Title: Nipbl (Nipped-B-like protein) in Mus musculus

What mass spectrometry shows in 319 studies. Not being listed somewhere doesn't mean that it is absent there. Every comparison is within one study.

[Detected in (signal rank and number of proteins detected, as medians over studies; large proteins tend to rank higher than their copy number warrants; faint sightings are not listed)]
- Th17 cells: #140 of 6000 (1 study)
- granulosa cells: #120 of 3200 (1 study)
- MH22a cells: #290 of 6300 (1 study)
- kidney abscess (Mus musculus with Staphylococcus aureus): #180 of 2100 (1 study)
- lymph node T cells: #440 of 7000 (1 study)
- abscess interface (Mus musculus with Staphylococcus aureus): #280 of 2200 (1 study)
- ML-1 cells: #510 of 7000 (1 study)
- embryo head: #750 of 7400 (1 study)
- kidney cortex: #400 of 1800 (1 study)
- activated CD4+ T cells: #660 of 4600 (2 studies, 590 to 730)
- E0771 cells: #780 of 6000 (1 study)
- colon epithelium (Mus musculus with Citrobacter rodentium): #840 of 6300 (1 study)
- spinal cord stem cell cultures: #770 of 4900 (1 study)
- bone marrow pro/pre-B cells: #720 of 4200 (1 study)
- spleen B cells: #970 of 5900 (2 studies, 800 to 1100)
- forebrain: #1200 of 7600 (1 study)
- naive CD8+ T cells: #920 of 4700 (2 studies, 550 to 1300)
- LLC cells: #1000 of 5500 (1 study)
- cortical neurons (Mus musculus with West Nile virus): #1000 of 4800 (1 study)
- naive CD4+ T cells: #920 of 3800 (3 studies, 610 to 990)
- B cells: #1200 of 6000 (3 studies, 210 to 1300)
- Th2 cells: #1300 of 7200 (2 studies, 1200 to 1400)
- MutuDC cells: #1300 of 6400 (1 study)
- T cells: #1300 of 6100 (3 studies, 550 to 2800)
- activated B cells: #1500 of 7800 (2 studies, 1100 to 1900)
- spermatocytes: #1500 of 7000 (1 study)
- neocortex: #1300 of 5100 (1 study)
- blood myeloid cells: #1400 of 6000 (1 study)
- glomeruli: #1900 of 9700 (1 study)
- MEF cells: #1400 of 5100 (1 study)
- bone marrow-derived dendritic cells (Mus musculus with Murine coronavirus): #1000 of 2600 (1 study)
- lung tumor: #1400 of 4400 (1 study)
- AML cells: #1500 of 5600 (1 study)
- activated splenocytes: #1500 of 5000 (1 study)
- spinal cord neural stem cells: #1500 of 5400 (1 study)
- blood progenitor cells: #1900 of 8300 (1 study)
- anterior presomitic mesoderm: #1900 of 7500 (1 study)
- hepatoma cells: #2000 of 8600 (1 study)
- bone marrow-derived macrophages: #1800 of 6500 (3 studies, 620 to 3600)
- intestinal crypts: #1400 of 3800 (2 studies, 1000 to 1900)
- glomerular endothelial cells: #1500 of 4000 (1 study)
- fibroblasts: #1900 of 6400 (2 studies, 1800 to 2000)
- fetal liver HSPCs: #1500 of 3800 (1 study)
- spermatogonia: #1900 of 5900 (2 studies, 1400 to 2300)
- somites: #2100 of 7500 (1 study)
- CD4+ T cells: #2100 of 7100 (7 studies, 370 to 3700)
- posterior presomitic mesoderm: #2100 of 7400 (1 study)
- induced regulatory T cells: #1500 of 3800 (1 study)
- Neuro-2a cells: #2200 of 7200 (2 studies, 530 to 3800)
- embryo: #1900 of 5700 (1 study)
- BV-2 cells: #2000 of 6200 (3 studies, 510 to 5000)
- preMegE bone marrow progenitors: #1700 of 4200 (1 study)
- IMG microglial cells: #2300 of 7700 (2 studies, 1300 to 3200)
- preCFU-E bone marrow progenitors: #1800 of 4400 (1 study)
- kidney glomerulus: #2500 of 8800 (1 study)
- bone marrow neutrophils: #1700 of 4000 (3 studies, 1600 to 2700)
- Ba/F3 cells: #2000 of 5300 (2 studies, 1900 to 2100)
- mesangial cells: #1600 of 3500 (1 study)
- cerebral cortex: #2100 of 5400 (4 studies, 1600 to 3900)
- CD8+ T cells: #2300 of 6700 (12 studies, middle half 2000 to 3200)
- thymus: #2500 of 7900 (2 studies)
- leukemia stem cells: #2200 of 6100 (2 studies, 2000 to 2500)
- natural killer cells: #2000 of 4600 (1 study)
- head: #2200 of 5800 (1 study)
- microglia: #2300 of 6300 (7 studies, 1700 to 3600)
- cytotoxic T cells: #2400 of 6600 (5 studies, 140 to 3000)
- preosteoclasts: #2200 of 5600 (1 study)
- muscle stem cells: #2500 of 6900 (1 study)
- blood basophils: #1800 of 3700 (1 study)
- round spermatids: #2400 of 6100 (2 studies, 1100 to 3600)
- embryonic stem cells: #2300 of 5900 (14 studies, middle half 1800 to 2800)
- lung neutrophils: #1900 of 4000 (2 studies, 1800 to 2100)
- colon epithelial cells: #2100 of 4700 (5 studies, 790 to 3000)
- inhibitory forebrain neurons: #1900 of 3800 (1 study)
- diaphragm: #2400 of 6100 (1 study)
- cardiac outflow tract: #2500 of 6200 (1 study)
- spinal cord macrophages: #2900 of 8400 (1 study)
- J774A.1 cells: #2500 of 5900 (1 study)
- glomerulus: #2300 of 5100 (2 studies, 1800 to 2800)
- bone marrow monocytes: #2100 of 4100 (1 study)
- podocytes: #2400 of 5500 (2 studies, 1900 to 2900)
- primary neurons: #3100 of 9200 (1 study)
- liver sinusoidal endothelial cells: #2600 of 6500 (1 study)
- lineage-negative bone marrow cells: #2100 of 4000 (1 study)
- spleen: #2900 of 7800 (8 studies, middle half 2200 to 3500)
- pancreatic cancer cells: #2800 of 7100 (1 study)
- forearm bone: #2700 of 6400 (1 study)
- γδT17 cells: #2600 of 6100 (1 study)
- pelvis: #2700 of 6100 (1 study)
- neural stem cells: #2200 of 4000 (3 studies, 1900 to 4000)
- embryonic fibroblasts: #2700 of 6400 (17 studies, middle half 2100 to 3300)
- NIH-3T3 cells: #2800 of 6800 (3 studies, 2100 to 3300)
- cortical neurons: #2600 of 5800 (6 studies, 910 to 3100)
- KP-1 cells: #2100 of 3600 (1 study)
- Pfa1 cells: #2200 of 4100 (1 study)
- gastric epithelial cells: #2300 of 4400 (1 study)
- femur: #2700 of 6200 (1 study)
- bone marrow inflammatory monocytes: #2800 of 6700 (1 study)
- kidney medullary cells: #2300 of 4200 (1 study)
- mast cells: #2800 of 6600 (1 study)
- peritoneal exudate cells: #2400 of 4700 (1 study)
- bone marrow-derived dendritic cells: #2000 of 3200 (1 study)
- intestine: #3100 of 7600 (3 studies, 2500 to 5400)
- Hoxb8 progenitor cells: #2500 of 4800 (1 study)
- testis: #3000 of 7200 (5 studies, 2300 to 4500)
- cortical GFP-negative cells: #2400 of 4700 (1 study)
- iKras PDAC cells: #2600 of 5100 (1 study)
- mIMCD-3 cells: #2600 of 5100 (2 studies, 1600 to 3500)
- Hoxb8-derived neutrophils: #2300 of 3900 (1 study)
- neural retina: #2900 of 6200 (2 studies, 2000 to 3800)
- MIN6 cells: #3400 of 8300 (1 study)
- pluripotent stem cells: #3200 of 7000 (1 study)
- colon (Mus musculus with Citrobacter rodentium): #2600 of 4700 (1 study)
- Hepa 1-6 cells: #3300 of 7800 (1 study)
- ovary: #3200 of 6900 (2 studies, 2300 to 4000)
- ileum: #3000 of 6100 (1 study)
- KPK cells: #2300 of 3700 (1 study)
- retina: #3000 of 6100 (5 studies, 970 to 3400)
- kidney: #3300 of 7500 (4 studies, 3100 to 3800)
- peritoneal mast cells: #2600 of 4700 (1 study)
- hematopoietic progenitor cells: #3200 of 6600 (1 study)
- marginal zone B cells: #2700 of 4900 (1 study)
- splenic marginal zone B cells: #2800 of 4900 (1 study)
- striatum: #3600 of 8300 (2 studies, 1800 to 5300)
- alveolar macrophages: #2500 of 4000 (1 study)
- C2C12 cells: #3400 of 7200 (1 study)
- intestinal organoids: #2700 of 4600 (1 study)
- hippocampus: #3400 of 7300 (5 studies, 1500 to 4300)
- liver endothelial cells: #2600 of 4100 (1 study)
- NSC-34 cells: #3200 of 6300 (1 study)
- hepatocytes: #3400 of 7100 (2 studies, 3300 to 3500)
- brain: #3500 of 7600 (9 studies, middle half 3300 to 4700)
- AML12 cells: #3000 of 5600 (2 studies, 2400 to 3600)
- bEnd.3 cells: #3100 of 5600 (1 study)
- mini-oocytes: #3200 of 6000 (1 study)
- CGR8 cells: #3200 of 6000 (1 study)
- skin fibroblasts: #3100 of 5400 (1 study)
- heart: #3300 of 6200 (4 studies, 2900 to 3800)
- lung adenocarcinoma cells: #3100 of 5500 (1 study)
- gastruloids: #3000 of 5000 (1 study)
- lung: #3500 of 6600 (11 studies, middle half 2800 to 4200)
- liver: #3500 of 6600 (21 studies, middle half 2800 to 3800)
- paw skin: #3600 of 6900 (2 studies, 3400 to 3800)
- immortalized bone marrow-derived macrophages: #3100 of 5100 (3 studies, 2500 to 3500)
- primary myoblasts: #3100 of 5000 (2 studies, 2600 to 3700)
- proximal colon: #3400 of 5900 (1 study)
- small intestine: #3200 of 5200 (1 study)
- BMA3.1A7 cells: #3400 of 5500 (1 study)
- RAW264.7 cells: #3300 of 5100 (4 studies, 1200 to 3600)
- N9 microglia: #3700 of 6300 (1 study)
- B16-F10 cells: #4000 of 7400 (1 study)
- cerebellum: #3900 of 6900 (3 studies, 850 to 3900)
- forebrain excitatory neurons: #3200 of 4700 (1 study)
- intestinal epithelial cells: #4000 of 7300 (1 study)
- bone marrow: #4100 of 7600 (2 studies)
- distal colon: #3600 of 6000 (1 study)
- tenocytes: #3700 of 6200 (1 study)
- lung fibroblasts: #4000 of 7100 (1 study)
- stomach: #4300 of 8000 (2 studies, 3500 to 5100)
- splenic red pulp macrophages: #3900 of 6400 (1 study)
- small intestine epithelium: #3400 of 4900 (1 study)
- astrocytes: #3900 of 6200 (1 study)
- cortical astrocytes: #4100 of 6500 (1 study)
- brain endothelial cells: #4100 of 6400 (2 studies, 3800 to 4300)
- pancreatic islets: #4300 of 7000 (2 studies, 3300 to 5300)
- peritoneal macrophages: #4300 of 6800 (1 study)
- colon: #5100 of 8800 (3 studies, 4400 to 5200)
- sciatic nerve: #4500 of 6700 (2 studies, 4100 to 4900)
- thoracic aorta: #5000 of 7900 (1 study)
- pancreas: #5300 of 7900 (1 study)
- subcutaneous adipose tissue: #5700 of 8700 (1 study)
- visceral adipose tissue: #5900 of 8700 (1 study)

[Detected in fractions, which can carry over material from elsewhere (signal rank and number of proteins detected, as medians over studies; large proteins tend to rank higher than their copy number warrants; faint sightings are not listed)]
- embryonic fibroblasts, chromatin gradient fraction 2: #100 of 1900 (1 study)
- forebrain excitatory neurons, nucleus: #170 of 2100 (1 study)
- early differentiated embryonic stem cells, chromatin: #480 of 4200 (1 study)
- embryonic stem cells, nucleus: #430 of 3100 (1 study)
- embryonic stem cells, mitotic chromosomes: #460 of 3100 (1 study)
- liver, pericentric heterochromatin: #420 of 2100 (1 study)
- embryonic stem cells, nuclear extract: #620 of 3800 (1 study)
- epiblast stem cells, chromatin: #660 of 4000 (1 study)
- C2C12 cells, nucleus: #800 of 5800 (1 study)
- embryonic stem cells, chromatin: #640 of 3500 (5 studies, 610 to 1100)
- pluripotent stem cells, chromatin: #900 of 5600 (1 study)
- brain, pericentric heterochromatin: #720 of 2800 (1 study)
- heart left ventricle, soluble fraction: #1200 of 5500 (1 study)

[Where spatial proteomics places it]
- nucleus, including nuclear pore complex: cortical neurons
- nucleus: liver
- nuclear chromatin: E14TG2a cells
- chromatin: E14TG2a cells

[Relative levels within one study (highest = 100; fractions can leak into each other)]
- microglia 100, BV-2 cells 11, cultured microglia 9
- cerebellum 100, cerebral cortex 36
- fractions of neural stem cells: nucleus 100, whole 16, cytosol 5
- fractions of 4T1 cells: small extracellular vesicles 100, blebbisomes 45, large extracellular vesicles 45, 2800 g pellet 40

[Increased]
- wild-type C. rodentium-attached cells (6 dpi) vs uninfected [EpCAM+ colonic epithelial cells sorted from distal colon of C57BL/6 mice]: 1.4× (n=3)
- 2i + LIF medium vs serum + LIF medium [chromatin purified by SPACE from 46C mouse embryonic stem cells]: 1.5× (n=2)
- mTOR inhibitor (48 h) vs untreated [mouse E14 embryonic stem cells]: 1.7× (n=3)
- wild-type Citrobacter rodentium infection vs uninfected [intestinal epithelial cells isolated from the colon of mice]: 1.5× (n=2)
- zygotene vs leptotene spermatocytes [sorted male germ cells from mouse testis]: 3.4× (n=3)

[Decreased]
- LPS + IL-4 stimulation vs naive [primary B cells from mouse lymph nodes, activated in culture]: 2× (n=3)
- anti-IgM + anti-CD40 + IL-4 (40 h) vs naive [B cells purified from lymph nodes of adult C57BL/6 mice]: 1.5× (n=3)
- Compound 27 Elovl1 inhibitor (7 days) vs vehicle [membrane fraction of bone marrow cells from INR leukemic mice co-cultured with bone marrow endothelial cells]: 1.8× (n=3)
- 6-AN/Cys@ZIF-8 (24 h) vs untreated [mouse Hepa1-6 hepatoma cells]: 1.5× (n=4)
- 4 weeks vs 1 week of age [kidney of C57BL/6J mice]: 1.9× (n=10)
- 24 h activation with anti-CD3/CD28 vs resting, young mice [naive CD4+ T cells purified from spleens of mice]: 1.7× (n=3)
- 24 h 2D culture of primary hepatocytes vs whole liver [primary hepatocytes isolated from liver of adult male C57BL/6NTac mice and 2D-cultured vs liver of adult male C57BL/6NTac mice]: 4.5× (n=8)
- round spermatids vs late diplotene spermatocytes [sorted male germ cells from mouse testis]: 1.6× (n=3)

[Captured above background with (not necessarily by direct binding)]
- HA-IKZF1 wild-type pull-down vs control cells pull-down [anti-HA pull-downs from mouse B3 pre-B cells]: 11× (n=3)
- ATG7(1) pull-down vs empty vector pull-down [anti-FLAG pull-downs from Atg7 knockout mouse embryonic fibroblasts]: quantified only in ATG7(1) bait (n=3)
- CBX1 reader-BASU pull-down vs nuclear BASU alone [streptavidin pull-downs of nuclear lysates from mouse embryonic stem cells expressing BASU-tagged constructs]: 2.4× (n=4)
- TAF3 reader-BASU pull-down vs nuclear BASU alone [streptavidin pull-downs of nuclear lysates from mouse embryonic stem cells expressing BASU-tagged constructs]: 5× (n=4)
- flow-sorted mitotic chromosomes vs mitotic lysate pellet [mitotic lysate pellet of metaphase-arrested mouse E14Tg2a embryonic stem cells]: 5.1× (n=3)
- H3K9me3-targeted ProtA-Turbo vs IgG-targeted control, in Suv39h wild-type cells [streptavidin pull-downs after antibody-targeted ProtA-Turbo biotinylation in mouse embryonic stem cells]: 3.7× (n=2)
- H3K9me3-targeted ProtA-Turbo vs IgG-targeted control, in Suv39h1/2 double knockout cells [streptavidin pull-downs after antibody-targeted ProtA-Turbo biotinylation in mouse embryonic stem cells]: 2.2× (n=3)
- full-length ZFP57-TurboID pull-down vs TurboID alone [streptavidin pull-downs of biotinylated proteins from nuclei of mouse embryonic stem cells]: 2.4× (n=4)
- EU-labelled vs no-EU control, 0 h of NANOG degradation [EU-RNA click-chemistry pull-downs from mouse embryonic stem cells]: quantified only in EU 0 h (n=3)
- EU-labelled vs no-EU control, 2 h of NANOG degradation [EU-RNA click-chemistry pull-downs from mouse embryonic stem cells]: quantified only in EU 2 h (n=3)
- EU-labelled vs no-EU control, 6 h of NANOG degradation [EU-RNA click-chemistry pull-downs from mouse embryonic stem cells]: quantified only in EU 6 h (n=3)
- Flag-SUZ12-L pull-down vs untagged Suz12 knockout [anti-FLAG pull-downs from nuclear extracts of mouse embryonic stem cells]: quantified only in SUZ12-L rescue (n=3)
- MCM2-TurboID pull-down vs control [streptavidin pull-downs of biotinylated proteins from S-phase synchronized mouse NIH3T3 cells]: 15× (n=2)
- POLE3-TurboID pull-down vs control [streptavidin pull-downs of biotinylated proteins from S-phase synchronized mouse NIH3T3 cells]: 23× (n=2)

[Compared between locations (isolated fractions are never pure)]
- brain capillary fraction vs whole brain lysate [Mus musculus]: 2.6× higher (n=4)
- cerebellum vs hippocampus, males [Mus musculus synaptic membranes]: 6.5× higher (n=4)
- pericentric heterochromatin vs whole nuclei, liver [Mus musculus liver]: 49× higher (n=3)
- nucleus vs whole cell input [mouse neural stem cells]: 6.1× higher (n=4)
- nucleus vs cytosol [mouse neural stem cells]: 18× higher (n=4)
- podocytes vs endothelial cells [Mus musculus]: 1.9× lower (n=5)
- outer nuclear layer vs photoreceptor segments, in control mice [Mus musculus]: 2.5× higher (n=6)

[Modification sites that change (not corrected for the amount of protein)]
- S1084 and/or S1090 phosphorylation (Q6KCD5): 32 °C vs 37 °C, both in 350 mOsm/l medium [quiescent primary lung fibroblasts from mice, grown to confluence in culture]: 1.5× higher (n=2)
- S1128 phosphorylation (Q6KCD5): TrkC D240A;D242A knock-in vs wild type [cortex of 4-6 week-old mice]: 1.5× lower (n=4)
- S150 phosphorylation (Q6KCD5): dexamethasone vs untreated, both insulin-stimulated [mouse 3T3-L1 adipocytes differentiated in culture]: 2.1× higher (n=4)
- S2484 and/or S2485 and/or S2487 phosphorylation (Q6KCD5): chronic insulin vs untreated, both insulin-stimulated [mouse 3T3-L1 adipocytes differentiated in culture]: 2.2× lower (n=4)
- S2485 phosphorylation (Q6KCD5): EPO vs untreated, wild-type JAK2 [mouse Ba/F3 pro-B cells expressing JAK2]: 1.6× higher (n=4)
- S2487 phosphorylation (Q6KCD5): JAK2 V617F vs wild-type JAK2, both untreated [mouse Ba/F3 pro-B cells expressing JAK2]: 2.2× higher (n=4)
- S256 phosphorylation (Q6KCD5): ruxolitinib and EPO vs EPO alone, wild-type JAK2 [mouse Ba/F3 pro-B cells expressing JAK2]: 4.7× lower (n=4)
- S2652 phosphorylation (Q6KCD5): chronic insulin vs untreated, both insulin-stimulated [mouse 3T3-L1 adipocytes differentiated in culture]: 1.7× lower (n=4)
- S2652 phosphorylation (Q6KCD5): EPO vs untreated, wild-type JAK2 [mouse Ba/F3 pro-B cells expressing JAK2]: 1.6× higher (n=4)
- S2666 phosphorylation (Q6KCD5): BCNU and auranofin (2 h) vs untreated, both stimulated with insulin [3T3-L1 adipocytes differentiated in culture from fibroblasts]: 1.5× lower (n=4)
- S2666 phosphorylation (Q6KCD5): Ybx1 shRNA knockdown vs non-targeting shRNA [mouse Ba/F3 pro-B cells expressing JAK2 V617F]: 2.1× higher (n=4)
- S2666 phosphorylation (Q6KCD5): quizartinib (24 h) vs untreated [mouse Ba/F3 cells expressing FLT3-ITD with the insertion in the juxtamembrane domain]: 1.8× higher (n=4)
- S2666 phosphorylation (Q6KCD5): day 3 vs day 1 after plating, Erk1 R84H [mouse NIH3T3 cell clones stably expressing human Erk1]: 2.5× higher (n=3)
- S284 phosphorylation (Q6KCD5): HBSS starvation (1 h) vs fed DMEM, in ULK1-re-expressing cells [ULK1/ULK2 double knockout mouse embryonic fibroblasts]: 2× lower (n=5)
- S284 phosphorylation (UID110930): 1 Gy X-rays vs unirradiated, 5 min after irradiation [mouse IB10 embryonic stem cells]: 1.7× higher (n=6)
- S350 phosphorylation (Q6KCD5): ruxolitinib and EPO vs EPO alone, wild-type JAK2 [mouse Ba/F3 pro-B cells expressing JAK2]: 2.1× lower (n=4)
- S350 phosphorylation (Q6KCD5): Ybx1 shRNA knockdown vs non-targeting shRNA [mouse Ba/F3 pro-B cells expressing JAK2 V617F]: 2× lower (n=4)
- S350 phosphorylation (Q6KCD5): HBSS starvation (1 h) vs fed DMEM, in ULK1-re-expressing cells [ULK1/ULK2 double knockout mouse embryonic fibroblasts]: 1.5× lower (n=5)
- S350 phosphorylation (Q6KCD5): pilocarpine-induced status epilepticus vs mock treatment, both 4 h after, diazepam given to both [hippocampus of adult male C57BL/6N mice]: 1.3× higher (n=4)
- S709 and/or T713 phosphorylation (Q6KCD5): insulin (100 nM, 10 min) vs no insulin, in control cells [mouse 3T3-L1 adipocytes differentiated in culture]: 1.9× lower (n=6)
- S768 phosphorylation (Q6KCD5): EPO vs untreated, wild-type JAK2 [mouse Ba/F3 pro-B cells expressing JAK2]: 2.2× higher (n=4)
- S768 phosphorylation (Q6KCD5): pilocarpine-induced status epilepticus vs mock treatment, both 4 h after, diazepam given to both [hippocampus of adult male C57BL/6N mice]: 2.3× higher (n=4)
- S768 phosphorylation (Q6KCD5): norepinephrine (30 min) vs untreated [isolated pancreatic islets of mice]: 1.4× lower (n=3)
- S872 phosphorylation (Q6KCD5): chronic insulin vs untreated, both insulin-stimulated [mouse 3T3-L1 adipocytes differentiated in culture]: 2.2× lower (n=4)
- S872 phosphorylation (Q6KCD5): TrkC D240A;D242A knock-in vs wild type [cortex of 4-6 week-old mice]: 1.3× lower (n=4)
- T2661 and/or S2666 phosphorylation (Q6KCD5): chronic insulin vs untreated, both insulin-stimulated [mouse 3T3-L1 adipocytes differentiated in culture]: 2.3× lower (n=4)
- T2661 and/or S2666 phosphorylation (Q6KCD5): dexamethasone vs untreated, both unstimulated [mouse 3T3-L1 adipocytes differentiated in culture]: 1.6× lower (n=4)
- T599 phosphorylation (Q6KCD5): JAK2 V617F vs wild-type JAK2, both untreated [mouse Ba/F3 pro-B cells expressing JAK2]: quantified only in V617F untreated (n=4)
- T599 phosphorylation (Q6KCD5): EPO vs untreated, wild-type JAK2 [mouse Ba/F3 pro-B cells expressing JAK2]: quantified only in WT EPO (n=4)
- T724 phosphorylation (Q6KCD5): TrkC D240A;D242A knock-in vs wild type [cortex of 4-6 week-old mice]: 1.3× higher (n=4)